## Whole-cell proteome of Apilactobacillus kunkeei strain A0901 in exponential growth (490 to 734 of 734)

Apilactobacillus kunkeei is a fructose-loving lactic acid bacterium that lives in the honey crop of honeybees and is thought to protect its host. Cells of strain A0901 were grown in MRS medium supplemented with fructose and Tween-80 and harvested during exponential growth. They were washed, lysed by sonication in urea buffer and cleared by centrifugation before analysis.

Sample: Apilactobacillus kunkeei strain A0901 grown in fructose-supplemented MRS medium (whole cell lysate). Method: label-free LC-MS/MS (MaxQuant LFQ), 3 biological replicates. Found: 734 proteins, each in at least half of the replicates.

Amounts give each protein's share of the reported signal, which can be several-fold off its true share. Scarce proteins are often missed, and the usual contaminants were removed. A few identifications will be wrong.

Id	Protein name	Share (ppm)	Found in
A0901_09140	Regulator of sigma-W protease RasP	82	3/3
A0901_07980	Bifunctional protein FolD protein	82	3/3
A0901_00030	Xaa-Pro dipeptidase	80	3/3
A0901_02390	HTH-type transcriptional regulator CatM	80	3/3
A0901_05840	Thiol peroxidase	79	3/3
A0901_11880	Aspartate-proton symporter	77	3/3
A0901_09050	tRNA pseudouridine synthase B	76	3/3
A0901_11040	Protein translocase subunit SecY	76	3/3
A0901_05420	putative ABC transporter ATP-binding protein	74	3/3
A0901_07960	Exodeoxyribonuclease 7 small subunit	74	3/3
A0901_03770	Thymidylate kinase	74	3/3
A0901_07970	Exodeoxyribonuclease 7 large subunit	73	3/3
A0901_11960	hypothetical protein	72	3/3
A0901_11750	Oligopeptide transport system permease protein OppC	72	3/3
A0901_02450	hypothetical protein	71	3/3
A0901_14630	hypothetical protein	71	3/3
A0901_14650	Malolactic enzyme	71	3/3
A0901_15170	hypothetical protein	71	3/3
A0901_06990	Primosomal protein DnaI	71	3/3
A0901_00590	Putative universal stress protein	70	3/3
A0901_07040	Pyrophosphatase PpaX	70	3/3
A0901_11620	Fumarate reductase flavoprotein subunit	69	3/3
A0901_02260	hypothetical protein	68	2/3
A0901_03070	Alanine racemase	68	3/3
A0901_04070	putative cell division protein WhiA	67	3/3
A0901_02510	Ribosomal RNA small subunit methyltransferase G	67	3/3
A0901_11860	Energy-dependent translational throttle protein EttA	66	3/3
A0901_10440	Alpha-monoglucosyldiacylglycerol synthase	65	3/3
A0901_10710	Serine/threonine exchanger SteT	65	3/3
A0901_06970	Transcriptional repressor NrdR	65	3/3
A0901_04770	hypothetical protein	65	3/3
A0901_14300	Ribosomal RNA large subunit methyltransferase H	65	3/3
A0901_12990	Oligoendopeptidase F, plasmid	64	3/3
A0901_06690	hypothetical protein	64	3/3
A0901_06800	Penicillin-binding protein 1F	64	3/3
A0901_12660	hypothetical protein	63	3/3
A0901_05930	L-cystine import ATP-binding protein TcyC	63	3/3
A0901_14420	hypothetical protein	62	3/3
A0901_13100	hypothetical protein	61	3/3
A0901_08450	Energy-dependent translational throttle protein EttA	61	3/3
A0901_07150	Signal transduction histidine-protein kinase ArlS	61	3/3
A0901_03130	Transcription-repair-coupling factor	61	3/3
A0901_08950	hypothetical protein	61	3/3
A0901_09810	Cysteine desulfurase IscS	61	3/3
A0901_09840	ADP-ribose pyrophosphatase	61	3/3
A0901_02200	2-succinyl-6-hydroxy-2,4-cyclohexadiene-1-carboxylate synthase	60	3/3
A0901_14990	Putative fructokinase	60	2/3
A0901_10960	Energy-coupling factor transporter ATP-binding protein EcfA1	60	3/3
A0901_06820	Chromosome partition protein Smc	60	3/3
A0901_09920	Cell division protein DivIB	59	3/3
A0901_14030	Quinone oxidoreductase 2	58	3/3
A0901_15470	Ribonuclease P protein component	58	3/3
A0901_08310	Putative TrmH family tRNA/rRNA methyltransferase	58	3/3
A0901_03840	[Ribosomal protein S18]-alanine N-acetyltransferase	58	3/3
A0901_10060	GTP pyrophosphokinase YjbM	58	3/3
A0901_00780	Acetyl-CoA acetyltransferase	57	3/3
A0901_05600	ATP synthase epsilon chain	57	2/3
A0901_05090	hypothetical protein	57	3/3
A0901_00470	hypothetical protein	56	3/3
A0901_03870	Redox-sensing transcriptional repressor Rex	56	3/3
A0901_13310	hypothetical protein	55	3/3
A0901_02980	hypothetical protein	55	3/3
A0901_07080	hypothetical protein	55	3/3
A0901_12890	3-hydroxyacyl-[acyl-carrier-protein] dehydratase FabZ	54	3/3
A0901_01690	Serine hydroxymethyltransferase	54	3/3
A0901_14800	ATP-dependent helicase/nuclease subunit A	54	3/3
A0901_09570	tRNA-specific adenosine deaminase	53	3/3
A0901_13500	putative capsular polysaccharide biosynthesis protein YwqC	53	3/3
A0901_05030	hypothetical protein	53	3/3
A0901_06360	hypothetical protein	52	3/3
A0901_07350	Carbamoyl-phosphate synthase large chain	52	3/3
A0901_10610	Phosphate import ATP-binding protein PstB 3	51	3/3
A0901_03520	DNA repair protein RadA	51	3/3
A0901_12190	Peroxide operon regulator	51	3/3
A0901_02480	Phosphopentomutase	51	3/3
A0901_03490	Aminopeptidase C	50	3/3
A0901_14460	hypothetical protein	50	3/3
A0901_10650	Phosphate-binding protein PstS 1	50	3/3
A0901_02560	hypothetical protein	49	2/3
A0901_02720	hypothetical protein	49	3/3
A0901_13670	Fumarate hydratase class II	49	3/3
A0901_02120	Sortase A	48	3/3
A0901_12200	Aspartate-semialdehyde dehydrogenase	48	3/3
A0901_04000	Phosphatidylglycerol--prolipoproteindiacylglyceryl transferase	48	3/3
A0901_07740	Chromosome partition protein Smc	47	3/3
A0901_13640	hypothetical protein	45	3/3
A0901_07900	Coenzyme A biosynthesis bifunctional protein CoaBC	45	3/3
A0901_01900	Sugar phosphatase YidA	45	2/3
A0901_13990	Acetolactate synthase	45	3/3
A0901_14560	Macrolide export ATP-binding/permease protein MacB	44	3/3
A0901_02990	hypothetical protein	44	3/3
A0901_10680	putative ATP-dependent RNA helicase YfmL	44	3/3
A0901_13180	hypothetical protein	44	3/3
A0901_07160	Glycerol-3-phosphate acyltransferase	44	3/3
A0901_00670	hypothetical protein	44	2/3
A0901_05700	ABC transporter ATP-binding protein YtrB	43	3/3
A0901_10100	Adapter protein MecA	43	2/3
A0901_07550	Isopentenyl-diphosphate delta-isomerase	43	3/3
A0901_15360	Aminopeptidase E	42	3/3
A0901_04240	Sodium, potassium, lithium and rubidium/H(+) antiporter	41	3/3
A0901_03150	hypothetical protein	41	3/3
A0901_15070	Zinc import ATP-binding protein ZnuC	41	3/3
A0901_01970	2,3-bisphosphoglycerate-dependentphosphoglycerate mutase	41	3/3
A0901_12980	hypothetical protein	41	3/3
A0901_10010	DNA translocase SpoIIIE	40	3/3
A0901_14810	ATP-dependent helicase/deoxyribonuclease subunit B	40	3/3
A0901_08850	Teichoic acid glycerol-phosphate primase	40	3/3
A0901_02880	D-aminoacyl-tRNA deacylase	40	3/3
A0901_10870	Xanthine phosphoribosyltransferase	40	3/3
A0901_07580	Ribosomal RNA small subunit methyltransferase F	39	2/3
A0901_07430	tRNA 5-methylaminomethyl-2-thiouridine biosynthesis bifunctional protein MnmC	39	3/3
A0901_14510	hypothetical protein	39	3/3
A0901_04400	Glucose 1-dehydrogenase	39	3/3
A0901_05530	ATP synthase subunit a	38	3/3
A0901_04200	tRNA threonylcarbamoyladenosine biosynthesis protein TsaE	38	3/3
A0901_14320	Vegetative catalase	38	3/3
A0901_03760	hypothetical protein	38	2/3
A0901_05650	Peptidoglycan glycosyltransferase RodA	37	3/3
A0901_07240	hypothetical protein	37	3/3
A0901_00480	hypothetical protein	37	3/3
A0901_15370	Aminopeptidase E	37	2/3
A0901_07660	hypothetical protein	37	3/3
A0901_08420	hypothetical protein	37	3/3
A0901_13240	hypothetical protein	36	3/3
A0901_02030	Na(+)/H(+) antiporter NhaC	36	2/3
A0901_10130	Copper-exporting P-type ATPase B	36	3/3
A0901_00820	Proton/sodium-glutamate symport protein	36	3/3
A0901_09040	Bifunctional riboflavin kinase/FMN adenylyltransferase	36	3/3
A0901_03100	hypothetical protein	36	2/3
A0901_07600	Glycerol kinase	36	2/3
A0901_09760	ATP-dependent RecD-like DNA helicase	35	3/3
A0901_03340	Pyrroline-5-carboxylate reductase	35	3/3
A0901_03820	hypothetical protein	34	3/3
A0901_10620	Phosphate import ATP-binding protein PstB 3	34	2/3
A0901_11470	hypothetical protein	34	3/3
A0901_09650	Fructose-1,6-bisphosphatase/inositol-1-monophosphatase	34	3/3
A0901_14640	Hydrogen peroxide-inducible genes activator	34	3/3
A0901_11560	hypothetical protein	33	2/3
A0901_00490	Putative metallo-hydrolase YycJ	33	3/3
A0901_00300	Cysteine desulfurase SufS	33	3/3
A0901_15160	Major cardiolipin synthase ClsA	33	3/3
A0901_07300	Glutathione peroxidase BsaA	32	2/3
A0901_08910	D-aminoacyl-tRNA deacylase	32	3/3
A0901_02850	NAD-dependent protein deacetylase	32	3/3
A0901_00320	Vegetative protein 296	32	3/3
A0901_05980	CDP-diacylglycerol--glycerol-3-phosphate3-phosphatidyltransferase	31	3/3
A0901_06190	Glutamate racemase	31	3/3
A0901_01930	Ferredoxin--NADP reductase 2	31	3/3
A0901_07930	DNA repair protein RecN	30	2/3
A0901_02210	Tyrosine-protein phosphatase	30	3/3
A0901_01780	HTH-type transcriptional regulator GmuR	30	3/3
A0901_08430	Dihydrofolate reductase	30	3/3
A0901_07490	DNA replication protein DnaD	30	3/3
A0901_03860	putative ABC transporter ATP-binding protein YheS	29	3/3
A0901_06770	hypothetical protein	29	3/3
A0901_09280	hypothetical protein	28	2/3
A0901_03960	Cell division topological determinant MinJ	28	3/3
A0901_01080	hypothetical protein	28	3/3
A0901_06020	2,3-cyclic-nucleotide 2-phosphodiesterase	28	3/3
A0901_07620	Dipeptidase A	27	3/3
A0901_03710	Ribosomal RNA small subunit methyltransferase C	27	2/3
A0901_03560	Mini-ribonuclease 3	27	3/3
A0901_11440	Lysine-specific permease	27	2/3
A0901_09850	Cold shock protein 2	27	3/3
A0901_11660	Gamma-glutamyl phosphate reductase	27	3/3
A0901_12570	hypothetical protein	27	2/3
A0901_06060	Holliday junction ATP-dependent DNA helicase RuvB	27	3/3
A0901_08890	putative ketoamine kinase	26	3/3
A0901_06200	dITP/XTP pyrophosphatase	26	3/3
A0901_06840	hypothetical protein	26	2/3
A0901_08060	hypothetical protein	26	3/3
A0901_09770	Cell division coordinator CpoB	26	2/3
A0901_00750	Putative L,D-transpeptidase YciB	25	3/3
A0901_13070	hypothetical protein	25	3/3
A0901_00140	Cyclic-di-AMP phosphodiesterase GdpP	25	2/3
A0901_02890	Ribonuclease M5	24	3/3
A0901_10930	tRNA pseudouridine synthase A	24	3/3
A0901_09720	Putative lipid kinase YtlR	24	2/3
A0901_09610	Ribosomal RNA small subunit methyltransferase D	24	2/3
A0901_09990	Transcriptional regulator MraZ	24	3/3
A0901_08460	CCA-adding enzyme	23	3/3
A0901_00390	Protein ElaA	23	3/3
A0901_08640	DNA polymerase III subunit alpha	22	3/3
A0901_13090	hypothetical protein	22	3/3
A0901_12780	hypothetical protein	21	2/3
A0901_10030	23S rRNA (guanine(745)-N(1))-methyltransferase	21	3/3
A0901_13450	Putative glycosyltransferase EpsE	21	2/3
A0901_03040	Low molecular weight protein-tyrosine-phosphatase YfkJ	21	3/3
A0901_06040	DNA mismatch repair protein MutL	21	3/3
A0901_03790	hypothetical protein	21	3/3
A0901_06050	Holliday junction ATP-dependent DNA helicase RuvA	21	2/3
A0901_12530	Ribonuclease H	21	3/3
A0901_13630	hypothetical protein	20	2/3
A0901_07260		20	3/3
A0901_03580	putative protein YacP	19	3/3
A0901_12180	hypothetical protein	19	3/3
A0901_13080	Methylated-DNA--protein-cysteinemethyltransferase, inducible	19	3/3
A0901_05950	hypothetical protein	19	3/3
A0901_13430	hypothetical protein	18	3/3
A0901_03750	Recombination protein RecR	18	2/3
A0901_02830	3-hydroxy-3-methylglutaryl-coenzyme A reductase	18	3/3
A0901_08600	Protein RibT	18	3/3
A0901_14440	hypothetical protein	18	2/3
A0901_01550	Bacitracin transport ATP-binding protein BcrA	17	2/3
A0901_03810	Ribosomal RNA small subunit methyltransferase I	17	3/3
A0901_12450	Glycine betaine/carnitine transport binding protein GbuC	17	2/3
A0901_08380	Ribonuclease HII	17	2/3
A0901_06860	ABC-type transporter ATP-binding protein EcsA	17	2/3
A0901_03950	Peptide chain release factor 2	16	3/3
A0901_08190	putative protein YqgN	16	3/3
A0901_14480	putative ABC transporter permease	15	3/3
A0901_13440	hypothetical protein	15	2/3
A0901_04420	Cobalt/magnesium transport protein CorA	15	2/3
A0901_15310	hypothetical protein	15	2/3
A0901_02130	GMP reductase	15	2/3
A0901_12050	hypothetical protein	15	3/3
A0901_13040	putative sugar epimerase YhfK	14	2/3
A0901_07510	3-5 exonuclease DinG	13	2/3
A0901_07800	hypothetical protein	13	2/3
A0901_04170	SsrA-binding protein	13	2/3
A0901_02350	Protein ElaA	12	2/3
A0901_04350	2-aminoadipate transaminase	12	2/3
A0901_11590	hypothetical protein	12	2/3
A0901_05960	hypothetical protein	12	3/3
A0901_06350	hypothetical protein	12	2/3
A0901_14590	putative MscS family protein YkuT	11	3/3
A0901_14410	hypothetical protein	11	2/3
A0901_14270	hypothetical protein	11	3/3
A0901_01720	Calcium-transporting ATPase CtpE	10	3/3
A0901_13590	hypothetical protein	10	2/3
A0901_04040	UvrABC system protein B	9.8	2/3
A0901_07950	Farnesyl diphosphate synthase	9.6	2/3
A0901_07780	ATP-dependent DNA helicase RecG	9.2	2/3
A0901_05690	hypothetical protein	9.1	2/3
A0901_06980	Replication initiation and membrane attachment protein	8.3	2/3
A0901_14670	hypothetical protein	8.2	2/3
A0901_14790	putative protein YhaP	7.9	2/3
A0901_13460	hypothetical protein	7.8	2/3
A0901_01110	hypothetical protein	7.5	2/3
A0901_13920	hypothetical protein	7.3	3/3
A0901_12970	5,10-methylenetetrahydrofolate reductase	6.4	2/3
A0901_05860	Folylpolyglutamate synthase	6.3	2/3
A0901_05770	putative AAA domain-containing protein	6.2	2/3
A0901_00310	hypothetical protein	6.1	2/3
A0901_04870	Single-stranded DNA-binding protein A	5.2	2/3